== Large ribosomal subunit protein uL18c (CHLRE_01g052100v5), Chlamydomonas reinhardtii ==

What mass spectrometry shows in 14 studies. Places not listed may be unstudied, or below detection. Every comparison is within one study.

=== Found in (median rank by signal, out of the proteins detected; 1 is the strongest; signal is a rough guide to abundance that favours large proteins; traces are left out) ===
cultured cells	#570 of 2600 (12 studies, middle half 500 to 720)

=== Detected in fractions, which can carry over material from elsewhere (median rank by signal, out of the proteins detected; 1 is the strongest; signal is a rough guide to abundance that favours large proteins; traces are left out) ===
culture medium	#39 of 450 (1 study)

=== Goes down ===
Chlamydomonas reinhardtii CC-4349 cells grown photoautotrophically | very low CO2 (24 h) vs high CO2, in wild type | 1.6× (n=6)

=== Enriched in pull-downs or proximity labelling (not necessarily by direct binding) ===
anti-HA pull-downs of plastid ribosomes (uL5c-HA) from Chlamydomonas reinhardtii CC-1690 cells vs anti-HA pull-downs from Chlamydomonas reinhardtii CC-1690 cells without HA-tagged protein | uL5c-HA pull-down vs untagged control, both at 25 °C | 38× (n=3)
anti-HA pull-downs of plastid ribosomes (uL5c-HA) from Chlamydomonas reinhardtii CC-1690 cells vs anti-HA pull-downs from Chlamydomonas reinhardtii CC-1690 cells without HA-tagged protein | uL5c-HA pull-down vs untagged control, both after 15 min at 40 °C | 6.6× (n=3)
anti-HA pull-downs of plastid ribosomes (uL5c-HA) from Chlamydomonas reinhardtii CC-1690 cells vs anti-HA pull-downs from Chlamydomonas reinhardtii CC-1690 cells without HA-tagged protein | uL5c-HA pull-down vs untagged control, both after 180 min at 40 °C | 28× (n=3)